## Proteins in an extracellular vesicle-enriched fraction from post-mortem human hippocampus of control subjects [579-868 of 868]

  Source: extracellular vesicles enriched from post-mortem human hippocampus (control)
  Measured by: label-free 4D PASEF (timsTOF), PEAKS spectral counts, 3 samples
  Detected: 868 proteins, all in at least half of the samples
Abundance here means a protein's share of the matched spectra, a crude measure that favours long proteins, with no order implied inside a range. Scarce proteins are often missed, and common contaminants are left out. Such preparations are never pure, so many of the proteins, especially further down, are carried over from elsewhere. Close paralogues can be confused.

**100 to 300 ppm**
symbol,protein name,usual location
ABI2,Abl interactor 2,
ABLIM2,Actin-binding LIM protein 2,
ACTR1B,Beta-centractin,cytoplasm and cytoskeleton
ADCY9,Adenylate cyclase type 9,cell membrane
ALDH6A1,"Methylmalonate-semialdehyde/malonate-semialdehyde dehydrogenase [acylating], mitochondrial",mitochondrion
APOOL,MICOS complex subunit,
ARFGAP1,ADP-ribosylation factor GTPase-activating protein 1,
ARHGAP23,Rho GTPase-activating protein 23,
ARPC2,Actin-related protein 2/3 complex subunit 2,cytoplasm and cytoskeleton
ARPC3,Actin-related protein 2/3 complex subunit 3,
ATG3,Ubiquitin-like-conjugating enzyme ATG3,
ATP5PO,"ATP synthase peripheral stalk subunit OSCP, mitochondrial",mitochondrion
ATP6AP2,Renin receptor,
BRAF,Serine/threonine-protein kinase B-raf,
CA2,Carbonic anhydrase 2,
CAMK2D,Calcium/calmodulin-dependent protein kinase type II subunit delta,
CAPZA1,F-actin-capping protein subunit alpha-1,cytoplasm and cytoskeleton
CAST,Calpastatin,
CD9,Tetraspanin,
CIRBP,Cold-inducible RNA-binding protein,nucleus and nucleoplasm
COX5A,"Cytochrome c oxidase subunit 5A, mitochondrial",mitochondrion
COX7A2,Cytochrome c oxidase subunit 7A2 mitochondrial,
CSTF2,Cleavage stimulation factor subunit 2,
CSTF2T,Cleavage stimulation factor subunit 2 tau variant,nucleus
DDT,D-dopachrome decarboxylase,cytoplasm
DDX6,DDX6 protein,
DENND1A,DENN domain-containing protein 1A,cytoplasmic vesicle and clathrin-coated vesicle membrane
DYNC1I2,Cytoplasmic dynein 1 intermediate chain 2,
EDF1,Endothelial differentiation-related factor 1,cytoplasm and nucleus
EIF2S3,Eukaryotic translation initiation factor 2 subunit 3,cytoplasm and cytosol
EIF2S3B,Eukaryotic translation initiation factor 2 subunit 3B,
FABP3,Fatty acid-binding protein heart,
FABP5,Fatty acid-binding protein 5,cytoplasm and nucleus
FARSA,Phenylalanine--tRNA ligase alpha subunit,
FMNL2,Formin-like protein 2,cytoplasm
GABBR2,Gamma-aminobutyric acid type B receptor subunit 2,cell membrane and postsynaptic cell membrane
GABRA1,Gamma-aminobutyric acid receptor subunit alpha-1,postsynaptic cell membrane and cell membrane
GDA,Guanine deaminase,
GDI2,Rab GDP dissociation inhibitor beta,cytoplasm and membrane
GLUD1,"Glutamate dehydrogenase 1, mitochondrial",mitochondrion and endoplasmic reticulum
GRM5,Metabotropic glutamate receptor 5,cell membrane
H2AZ1,Histone H2A,
H2AZ2,Histone H2A,
H7C0C1,"ATP synthase peripheral stalk subunit OSCP, mitochondrial",
HMGB1,High mobility group protein B1,
HPCA,Neuron-specific calcium-binding protein hippocalcin,cytoplasm and cytosol
HSPA5,Endoplasmic reticulum chaperone BiP,endoplasmic reticulum and melanosome
HSPA9,"Stress-70 protein, mitochondrial",mitochondrion and nucleus
IDH3A,Isocitrate dehydrogenase,
KBTBD11,Kelch repeat and BTB domain-containing protein 11,
KIAA1217,Sickle tail protein homolog,cytoplasm and cytoskeleton
KIAA1549L,UPF0606 protein KIAA1549L,membrane
LAMTOR5,Ragulator complex protein LAMTOR5,lysosome and cytoplasm
LANCL1,Glutathione S-transferase LANCL1,
LANCL2,LanC-like protein 2,nucleus and cytoplasm
LGALSL,Galectin-related protein,
LRRC7,Leucine-rich repeat-containing protein 7,
MAGED2,Melanoma-associated antigen D2,
MAPK10,Mitogen-activated protein kinase,
MAPK8IP1,C-Jun-amino-terminal kinase-interacting protein 1,
MT-CO2,Cytochrome c oxidase subunit 2,mitochondrion
MYL10,Myosin regulatory light chain 10,
NCAN,Neurocan core protein,secreted
NDRG1,Protein NDRG1,
NDUFA5,NADH dehydrogenase [ubiquinone] 1 alpha subcomplex subunit 5,
NES,Nestin,
NLGN2,Neuroligin-2,cell membrane and postsynaptic cell membrane
NPM1,Nucleophosmin,nucleus and nucleolus
NPTXR,Neuronal pentraxin receptor,
OSBP,Oxysterol-binding protein 1,cytoplasm and cytosol
PBXIP1,Pre-B-cell leukemia transcription factor-interacting protein 1,
PCDHGC5,Protocadherin gamma-C5,cell membrane
PDIA3,Protein disulfide-isomerase A3,endoplasmic reticulum and melanosome
PIP4K2A,Phosphatidylinositol 5-phosphate 4-kinase type-2 alpha,cell membrane and nucleus
PIP4K2B,Phosphatidylinositol 5-phosphate 4-kinase type-2 beta,endoplasmic reticulum and cell membrane
PKIA,cAMP-dependent protein kinase inhibitor alpha,
PPP1R21,Protein phosphatase 1 regulatory subunit 21,early endosome
PPP2CA,Serine/threonine-protein phosphatase 2A catalytic subunit alpha isoform,cytoplasm and nucleus
PPT1,Palmitoyl-protein thioesterase 1,
PSMC4,26S proteasome regulatory subunit 6B,cytoplasm and nucleus
PTPRN,Receptor-type tyrosine-protein phosphatase-like N,membrane and cytoplasmic vesicle
PTPRZ1,Receptor-type tyrosine-protein phosphatase zeta,
RAB1A,Ras-related protein Rab-1A,Golgi and endoplasmic reticulum
RAB1B,Ras-related protein Rab-1B,cytoplasm and membrane
RABEP1,Rab GTPase-binding effector protein 1,cytoplasm and early endosome
RAN,GTP-binding nuclear protein Ran,nucleus and cytoplasm
RUFY3,Protein RUFY3,cytoplasm and endomembrane system
S100A1,Protein S100-A1,cytoplasm and sarcoplasmic reticulum
SF3B2,Splicing factor 3B subunit 2,
SH3KBP1,SH3 domain-containing kinase-binding protein 1,
SHANK1,SH3 and multiple ankyrin repeat domains protein 1,cytoplasm and postsynaptic density
SHISA7,Protein shisa-7,postsynaptic density membrane
SLC7A14,Solute carrier family 7 member 14,lysosome
SLC8A2,Sodium/calcium exchanger 2,
SNPH,Syntaphilin,
SNRNP70,U1 small nuclear ribonucleoprotein 70 kDa,nucleus and nucleoplasm
SOD1,Superoxide dismutase [Cu-Zn],cytoplasm and nucleus
SPAG9,C-Jun-amino-terminal kinase-interacting protein 4,cytoplasm and perinuclear region
SRSF3,Serine/arginine-rich-splicing factor 3,
STIM1,Stromal interaction molecule 1,
STX7,Syntaxin-7,early endosome membrane
SYNPO2,Synaptopodin-2,nucleus and cytoplasm
SYNRG,Synergin gamma,cytoplasm and Golgi
SYT7,Synaptotagmin-7,
TMPO,"Lamina-associated polypeptide 2, isoform alpha",nucleus and chromosome
TOMM22,Mitochondrial import receptor subunit TOM22 homolog,mitochondrion
TPM1,Tropomyosin alpha-1 chain,
TPR,Nucleoprotein TPR,nucleus and nuclear pore complex
UPF1,Regulator of nonsense transcripts 1,cytoplasm and p-body

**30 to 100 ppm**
gene,protein,usual location
A0A096LPI6,Utp12 domain-containing protein,
ACAA2,3-ketoacyl-CoA thiolase mitochondrial,
ACBD7,Acyl-CoA-binding domain-containing protein 7,
ACO2,"Aconitate hydratase, mitochondrial",mitochondrion
ACOT13,Acyl-coenzyme A thioesterase 13,cytoplasm and cytosol
ACOT7,Cytosolic acyl coenzyme A thioester hydrolase,cytoplasm and cytosol
ACTN1,Alpha-actinin-1,
AFDN,Afadin,
AGAP2,"Arf-GAP with GTPase, ANK repeat and PH domain-containing protein 2",cytoplasm and nucleus
AHSA1,Activator of 90 kDa heat shock protein ATPase homolog 1,
ALDH5A1,Succinate-semialdehyde dehydrogenase,
ANKS1B,Ankyrin repeat and sterile alpha motif domain-containing protein 1B,
AP3S2,AP-3 complex subunit sigma-2,Golgi and cytoplasmic vesicle membrane
APLP1,Amyloid-like protein 1,
ARF1,ADP-ribosylation factor 1,Golgi and synapse
ARF3,ADP-ribosylation factor 3,Golgi and cytoplasm
ARHGAP21,Rho GTPase-activating protein 21,
ARHGDIA,Rho GDP-dissociation inhibitor 1,
ARHGEF12,Rho guanine nucleotide exchange factor 12,
ASTN1,Astrotactin-1,
ATOX1,Copper transport protein ATOX1,
ATP5MK,"ATP synthase F(0) complex subunit k, mitochondrial",mitochondrion
ATP6V1F,V-type proton ATPase subunit F,cytoplasmic vesicle and secretory vesicle
C15orf38-AP3S2,Protein C15orf38-AP3S2,
CACNA1B,Voltage-dependent N-type calcium channel subunit alpha,
CACNA1E,Voltage-dependent R-type calcium channel subunit alpha,
CAPN1,Calpain-1 catalytic subunit,
CAPZB,F-actin-capping protein subunit beta,
CAV1,Caveolin-1,Golgi and cell membrane
CDC5L,Cell division cycle 5-like protein,nucleus and cytoplasm
CDH8,Cadherin-8,
CHMP4B,Charged multivesicular body protein 4b,cytoplasm and cytosol
CLASP1,CLIP-associating protein 1,
CLIP2,CAP-Gly domain-containing linker protein 2,cytoplasm and cytoskeleton
CORO1A,Coronin-1A,cytoplasm and cytoskeleton
CRH,Corticoliberin,secreted
CRKL,Crk-like protein,
CSDE1,Cold shock domain-containing protein E1,
CTBP1,C-terminal-binding protein 1,cytoplasm and nucleus
CTNNA2,Catenin alpha-2,cell membrane and cytoplasm
DAB2IP,Disabled homolog 2-interacting protein,cytoplasm and cell membrane
DDI2,Protein DDI1 homolog 2,
DIP2B,Disco-interacting protein 2 homolog B,cell projection and dendrite
DKK3,Dickkopf-related protein 3,secreted
DLG2,Disks large homolog 2,
DPY30,Protein dpy-30 homolog,nucleus and Golgi
DST,Dystonin,cytoplasm and cytoskeleton
DYNC1H1,Cytoplasmic dynein 1 heavy chain 1,cytoplasm and cytoskeleton
ECHS1,"Enoyl-CoA hydratase, mitochondrial",mitochondrion
EIF3G,Eukaryotic translation initiation factor 3 subunit G,
EIF4H,Eukaryotic translation initiation factor 4H,cytoplasm and perinuclear region
EIF5,Eukaryotic translation initiation factor 5,cytoplasm
ESYT2,Extended synaptotagmin-2,
ETFA,Electron transfer flavoprotein subunit alpha mitochondrial,
ETFB,Electron transfer flavoprotein subunit beta,mitochondrion
FABP4,Fatty acid-binding protein adipocyte,
FAM114A1,Protein NOXP20,cytoplasm
FLOT1,Flotillin-1,cell membrane and endosome
FMN2,Formin-2,cytoplasm and cytoskeleton
GABRA3,Gamma-aminobutyric acid receptor subunit alpha-3,postsynaptic cell membrane and cell membrane
GABRB3,Gamma-aminobutyric acid receptor subunit beta-3,
GATD3,"Glutamine amidotransferase-like class 1 domain-containing protein 3, mitochondrial",mitochondrion
GATD3B,Glutamine amidotransferase-like class 1 domain-containing protein 3B mitochondrial,
GGA1,ADP-ribosylation factor-binding protein GGA1,Golgi and endosome membrane
GGA3,ADP-ribosylation factor-binding protein GGA3,
GIGYF2,GRB10-interacting GYF protein 2,
GMFB,Glia maturation factor beta,
GPRIN3,G protein-regulated inducer of neurite outgrowth 3,
GRIA1,Glutamate receptor 1,cell membrane and endoplasmic reticulum
GRIA2,Glutamate receptor 2,
H3-7,Histone H3-7,nucleus and chromosome
H3BNC9,Cytoplasmic polyadenylation element-binding protein 1,
HABP4,Intracellular hyaluronan-binding protein 4,nucleus and cytoplasm
HARS1,"Histidine--tRNA ligase, cytoplasmic",cytoplasm
HCFC1,Host cell factor 1,cytoplasm and nucleus
HNRNPA1,Heterogeneous nuclear ribonucleoprotein A1,
HNRNPA3,Heterogeneous nuclear ribonucleoprotein A3,nucleus
HPRT1,Hypoxanthine-guanine phosphoribosyltransferase,cytoplasm
HSPA4,Heat shock 70 kDa protein 4,
IER3IP1,Immediate early response 3-interacting protein 1,
IMMT,MICOS complex subunit MIC60,mitochondrion
IRAG1,"Inositol 1,4,5-triphosphate receptor associated 1",cytoplasm and perinuclear region
KGD4,Alpha-ketoglutarate dehydrogenase component 4,mitochondrion
KIAA1671,Uncharacterized protein KIAA1671,
KIF1A,Kinesin-like protein KIF1A,
KTN1,Kinectin,endoplasmic reticulum
LAMTOR1,Ragulator complex protein LAMTOR1,
LRRC47,Leucine-rich repeat-containing protein 47,
MACF1,"Microtubule-actin cross-linking factor 1, isoforms 1/2/3/4/5",cytoplasm and cytoskeleton
MAP2K4,Dual specificity mitogen-activated protein kinase kinase 4,cytoplasm and nucleus
MAP7,Ensconsin,cytoplasm and perinuclear region
MICOS13,MICOS complex subunit MIC13,
MMP17,Matrix metalloproteinase-17,cell membrane and secreted
MOG,Myelin-oligodendrocyte glycoprotein,
MPP6,MAGUK p55 subfamily member 6,
MRVI1,Protein MRVI1,
NAP1L1,Nucleosome assembly protein 1-like 1,
NAPG,Gamma-soluble NSF attachment protein,membrane and Golgi
NDUFS1,NADH-ubiquinone oxidoreductase 75 kDa subunit mitochondrial,
NDUFV2,"NADH dehydrogenase [ubiquinone] flavoprotein 2, mitochondrial",mitochondrion
NEDD8,Ubiquitin-like protein NEDD8,nucleus
NFASC,Neurofascin,
NHERF1,Na(+)/H(+) exchange regulatory cofactor NHE-RF1,cytoplasm and apical cell membrane
NLGN3,Neuroligin-3,cell membrane and synapse
NUMB,Protein numb homolog,
OSBPL6,Oxysterol-binding protein-related protein 6,cytoplasm and cytosol
PARK7,Parkinson disease protein 7,cell membrane and cytoplasm
PCBP2,Poly(rC)-binding protein 2,
PCDH9,Protocadherin-9,cell membrane
PCDHGA2,Protocadherin gamma-A2,cell membrane
PCDHGB3,Protocadherin gamma-B3,cell membrane
PCSK2,Neuroendocrine convertase 2,cytoplasmic vesicle and secretory vesicle
PDCD5,Programmed cell death protein 5,
PDHB,"Pyruvate dehydrogenase E1 component subunit beta, mitochondrial",mitochondrion
PDPK1,3-phosphoinositide-dependent protein kinase 1,
PDPK2P,Putative 3-phosphoinositide-dependent protein kinase 2,cytoplasm and membrane
PENK,Proenkephalin-A,cytoplasmic vesicle and secretory vesicle
PIH1D1,PIH1 domain-containing protein 1,
PIP5K1C,Phosphatidylinositol 4-phosphate 5-kinase type-1 gamma,cell membrane and endomembrane system
PKP4,Plakophilin-4,cell junction and desmosome
PMP2,Myelin P2 protein,
POLDIP3,Polymerase delta-interacting protein 3,
PPFIA2,Liprin-alpha-2,
PPFIA3,Liprin-alpha-3,cytoplasm and cytoplasmic vesicle
PPP1R12A,Protein phosphatase 1 regulatory subunit 12A,
PRDX3,"Thioredoxin-dependent peroxide reductase, mitochondrial",mitochondrion and cytoplasm
PRKCA,Protein kinase C alpha type,cytoplasm and cell membrane
PRNP,Major prion protein,
PRRC1,Protein PRRC1,Golgi and cytoplasm
PSMC1,26S proteasome regulatory subunit 4,cytoplasm and nucleus
PUF60,Poly(U)-binding-splicing factor PUF60,
PUM1,Pumilio homolog 1,
QDPR,Dihydropteridine reductase,
RAB7A,Ras-related protein Rab-7a,
RABL6,Rab-like protein 6,cytoplasm and nucleus
RBSN,Rabenosyn-5,cell membrane and early endosome membrane
REEP2,Receptor expression-enhancing protein,
RELCH,RAB11-binding protein RELCH,
RGS14,Regulator of G-protein-signaling 14,
RNH1,Ribonuclease inhibitor,
RPL15,Ribosomal protein L15,
RPL6,Large ribosomal subunit protein eL6,cytoplasm and cytosol
RPLP1,Large ribosomal subunit protein P1,
RPS17,Small ribosomal subunit protein eS17,cytoplasm and nucleus
SEC23IP,SEC23-interacting protein,cytoplasmic vesicle and copii-coated vesicle membrane
SH3BGRL,Adapter SH3BGRL,cytoplasm and cytosol
SHISA6,Protein shisa-6,membrane and postsynaptic density
SHROOM3,Protein Shroom3,cell junction and adherens junction
SIPA1L1,Signal-induced proliferation-associated 1-like protein 1,cytoplasm and cytoskeleton
SIRT2,NAD-dependent protein deacetylase sirtuin-2,
SLC12A2,Solute carrier family 12 (Sodium/potassium/chloride transporters) member 2 isoform CRA_a,
SLC24A2,Sodium/potassium/calcium exchanger 2,cell membrane
SLC2A13,Proton myo-inositol cotransporter,
SLC30A3,Probable proton-coupled zinc antiporter SLC30A3,cytoplasmic vesicle and secretory vesicle
SLC4A7,Anion exchange protein,
SMG1,Serine/threonine-protein kinase SMG1,
SRGAP2,SLIT-ROBO Rho GTPase-activating protein 2,
SRSF1,Serine/arginine-rich splicing factor 1,cytoplasm and nucleus
STMN3,Stathmin,
STRN4,Striatin-4,cytoplasm
STX1B,Syntaxin-1B,membrane and nucleus
TACC2,Transforming acidic coiled-coil-containing protein 2,
TBC1D5,TBC1 domain family member 5,endosome membrane and cytoplasmic vesicle
TF,Serotransferrin,secreted
THY1,Thy-1 membrane glycoprotein,
TIMM8A,Mitochondrial import inner membrane translocase subunit Tim8 A,mitochondrion
TP53BP2,Apoptosis-stimulating of p53 protein 2,cytoplasm and perinuclear region
TPD52L2,Tumor protein D54,
TSC22D4,TSC22 domain family protein 4,
TXN,Thioredoxin,nucleus and cytoplasm
UBXN7,UBX domain-containing protein 7,nucleus
UFM1,Ubiquitin-fold modifier 1,
UQCRC2,Cytochrome b-c1 complex subunit 2 mitochondrial,
VCP,Transitional endoplasmic reticulum ATPase,cytoplasm and cytosol
VPS37B,Vacuolar protein sorting-associated protein 37B,
VSNL1,Visinin-like protein 1,
WASF2,Actin-binding protein WASF2,cytoplasm and cytoskeleton
WASHC2A,WASH complex subunit 2A,
WASHC2C,WASH complex subunit 2C,
YKT6,Synaptobrevin homolog YKT6,cytoplasm and cytosol
ZYX,Zyxin,